## SYP22 Syntaxin-22, Arabidopsis thaliana

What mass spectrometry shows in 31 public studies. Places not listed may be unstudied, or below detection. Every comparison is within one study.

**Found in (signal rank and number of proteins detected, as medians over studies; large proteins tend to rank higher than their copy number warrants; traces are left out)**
seed	#1800 of 7800 (1 study)
whole plant	#1600 of 4600 (5 studies, 1100 to 4300)
leaf	#1600 of 3100 (5 studies, 870 to 2100)
cultured cells	#1800 of 3100 (2 studies, 1400 to 2200)
seedling	#2200 of 4500 (8 studies, middle half 1900 to 2500)
cell suspension culture	#2300 of 4800 (1 study)
root	#2500 of 5700 (4 studies, 1200 to 3300)
shoot	#2600 of 4800 (4 studies, 1400 to 3700)
leaf epidermis (Arabidopsis thaliana with Fusarium graminearum)	#2400 of 3600 (1 study)

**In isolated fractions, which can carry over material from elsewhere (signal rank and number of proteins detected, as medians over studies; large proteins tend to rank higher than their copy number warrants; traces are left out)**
cultured cells, clathrin-coated vesicles	#300 of 3400 (1 study)
leaf, membranes	#370 of 2600 (1 study)
root, plasma membrane	#520 of 4800 (1 study)

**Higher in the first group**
Cvi-0 vs Col-0, imbibed seeds, monosomal fraction, in seeds of Arabidopsis thaliana accession Cvi-0 vs seeds of Arabidopsis thaliana accession Col-0: 1.9-fold (n=3)
lincomycin vs untreated, in Col-0, in 6-day-old Arabidopsis thaliana Col-0 seedlings: 2.3-fold (n=3)
lincomycin vs untreated, in gun1-102 mutant, in 6-day-old Arabidopsis thaliana gun1-102 mutant seedlings: 1.8-fold (n=3)